# DNA polymerase III subunit tau (dnaX), Escherichia coli

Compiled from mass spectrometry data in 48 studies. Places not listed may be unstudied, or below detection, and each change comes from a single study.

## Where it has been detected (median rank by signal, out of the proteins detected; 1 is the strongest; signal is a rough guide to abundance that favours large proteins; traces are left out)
• cultured cells (Escherichia coli with Escherichia virus T7) [#620 of 2700 (1 study)]
• cultured cells (Escherichia coli with Piromyces finnis) [#740 of 1600 (1 study)]
• cultured cells [#1000 of 2000 (42 studies, middle half 890 to 1200)]
• biofilm [#1100 of 2100 (2 studies)]
• cultured cells (Escherichia coli with Escherichia phage hildybeyeler) [#1200 of 2400 (1 study)]

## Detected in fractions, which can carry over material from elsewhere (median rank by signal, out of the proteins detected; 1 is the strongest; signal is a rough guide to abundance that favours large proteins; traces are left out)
• cultured cells, membrane vesicles [#300 of 1500 (1 study)]
• cultured cells, membrane vesicles, gradient fraction 10 [#290 of 1100 (1 study)]
• cultured cells, membrane vesicles, gradient fraction 8 [#400 of 2000 (1 study)]
• cultured cells, membrane vesicles, gradient fraction 7 [#510 of 2000 (1 study)]
• cultured cells, membrane vesicles, gradient fraction 11 [#520 of 1900 (1 study)]
• cultured cells, membranes [#590 of 2000 (1 study)]

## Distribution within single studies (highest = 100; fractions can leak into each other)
• fractions of cultured cells: membrane vesicles 100, membrane vesicles, gradient fraction 8 95, membrane vesicles, gradient fraction 10 77, membrane vesicles, gradient fraction 7 70, down to membrane vesicles, gradient fraction 3 37

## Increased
• periplasmic hGH production (Hbp signal peptide) vs empty vector, in Escherichia coli W3110 Δrha cells carrying a rhamnose-inducible expression vector, grown in LB: quantified only in Hbp-hGH (n=3)
• 90 min outgrowth vs stationary phase (0 min), in Escherichia coli K-12 cells growing in LB: 3.4-fold (n=2)
• early stationary phase vs exponential phase, in OOPS interphase (protein-RNA adducts) from UV-cross-linked Escherichia coli K-12 DH5α cells grown in M9LB medium: 1.3-fold (n=3)